Zymomonas mobilis ZMO1895 – PfkB domain protein

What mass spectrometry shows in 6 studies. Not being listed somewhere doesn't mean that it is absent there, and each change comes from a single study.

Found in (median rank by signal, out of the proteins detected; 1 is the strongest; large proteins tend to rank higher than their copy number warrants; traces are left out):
  cultured cells  rank 340 of 1500 (6 studies, 250 to 490)

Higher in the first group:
  sucrose-adapted growth vs glucose growth [extracellular fraction (culture supernatant) of Zymomonas mobilis ZM4 expressing Caulobacter crescentus glycosyl hydrolase GH3]: 1.8× (n=3)

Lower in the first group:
  cellobiose-adapted growth vs glucose growth [cell pellets of Zymomonas mobilis ZM4 expressing Caulobacter crescentus glycosyl hydrolase GH3]: 2.6× (n=3)
  aerobic vs anaerobic growth, rich medium, stationary phase [Zymomonas mobilis ZM4 cells grown in rich medium with glucose]: 1.7× (n=3)
  6 h vs first sample during ammonium-limited shift to N2 fixation [anaerobic minimal-medium cultures of Zymomonas mobilis ZM4 grown on glucose]: 1.8× (n=3)
  0.15 M isobutanol vs untreated minimal medium [Zymomonas mobilis ZM4 cultures grown anaerobically]: 1.8× (n=4)